# Small molecules identified in human plasma reference material SRM 1950 by LC-MS/MS (positive mode)

SRM 1950 is a certified reference plasma prepared by pooling plasma from many adult donors, intended to represent a typical population. It was profiled here by nontargeted positive-mode liquid chromatography–tandem mass spectrometry, and compounds were named by matching fragment spectra to libraries.

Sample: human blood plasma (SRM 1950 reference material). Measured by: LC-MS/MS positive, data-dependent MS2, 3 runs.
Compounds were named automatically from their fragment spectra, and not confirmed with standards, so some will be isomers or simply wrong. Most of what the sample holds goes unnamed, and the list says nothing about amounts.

Molecule	Runs seen in
Arginine	3/3
Kynurenine	3/3
Phenylacetylcarnitine	3/3
Pseudouridine	3/3
Threohydrobupropion	3/3
Tyrosine	3/3
Benzoylecgonine	2/3
Cortisol	2/3
Gabapentin	2/3
gamma-Glutamylmethionine	2/3
Glutamic acid	2/3
Glutamine	2/3
Glycocholic acid	2/3
Histidyl-tryptophan	2/3
Homoarginine	2/3
Hypaphorine	2/3
Methionine sulfoxide	2/3
N-Methyltyramine sulfate	2/3
Pantothenic acid	2/3
Phenylacetylglutamine	2/3
Phenylalanyl-tryptophan	2/3
pyroGlu-Pro	2/3
Quetiapine	2/3
SDMA	2/3
Thr-Phe	2/3
Uracil	2/3

Because the material is pooled from many people, it carries traces of medication and drug use: threohydrobupropion (a bupropion metabolite), gabapentin, quetiapine and the cocaine metabolite benzoylecgonine. Endogenous matches include amino acids, kynurenine, pseudouridine, cortisol and the acylcarnitine phenylacetylcarnitine.